## ATG26 (Sterol 3-beta-glucosyltransferase), Saccharomyces cerevisiae [Q06321]

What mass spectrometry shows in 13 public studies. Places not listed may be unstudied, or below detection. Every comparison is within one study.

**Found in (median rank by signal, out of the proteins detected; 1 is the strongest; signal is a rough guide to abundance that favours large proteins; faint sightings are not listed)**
cultured cells — #2600 of 4200 (9 studies, middle half 2100 to 2800)

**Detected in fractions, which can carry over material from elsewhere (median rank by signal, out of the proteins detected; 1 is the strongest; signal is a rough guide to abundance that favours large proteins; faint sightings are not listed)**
cultured cells, crude membranes — #950 of 3500 (1 study)

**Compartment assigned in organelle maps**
cytosol — yeast cells

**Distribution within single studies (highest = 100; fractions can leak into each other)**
fractions of cultured cells: ER membranes, Rtn1 immunoisolation 100, crude membranes 35, carbonate-washed membranes 27, whole 18

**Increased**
tunicamycin (4 h) vs untreated [wild-type Saccharomyces cerevisiae cells grown in SCD medium]: 1.9× (n=4)
nitrogen limitation (C/N 30) vs carbon limitation [Saccharomyces cerevisiae chemostat cultures at dilution rate 0.2 per hour]: 1.3× (n=2)
2 ug/ml tunicamycin (3 h) vs untreated [whole-cell homogenate of Saccharomyces cerevisiae (strain SSY122) cells grown in SCD medium]: quantified only in tunicamycin (n=3)

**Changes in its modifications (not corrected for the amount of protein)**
S28 phosphorylation (Q06321): nitrogen starvation vs exponential growth, wild type [Saccharomyces cerevisiae wild-type cells grown in synthetic dextrose complete medium]: 1.6× lower (n=6)
S44 phosphorylation (Q06321): nitrogen starvation vs exponential growth, wild type [Saccharomyces cerevisiae wild-type cells grown in synthetic dextrose complete medium]: 1.8× higher (n=6)
S487 phosphorylation (Q06321): rapamycin for 1 h vs untreated, in npr1 deletion cells [Saccharomyces cerevisiae cells grown in synthetic dextrose complete medium]: 5.3× higher (n=3)
S487 phosphorylation (Q06321): nitrogen starvation vs exponential growth, wild type [Saccharomyces cerevisiae wild-type cells grown in synthetic dextrose complete medium]: 17× higher (n=6)
S55 phosphorylation (Q06321): nitrogen starvation vs exponential growth, wild type [Saccharomyces cerevisiae wild-type cells grown in synthetic dextrose complete medium]: 2.2× lower (n=6)
S8 phosphorylation (Q06321): nitrogen starvation vs exponential growth, wild type [Saccharomyces cerevisiae wild-type cells grown in synthetic dextrose complete medium]: 5.9× higher (n=6)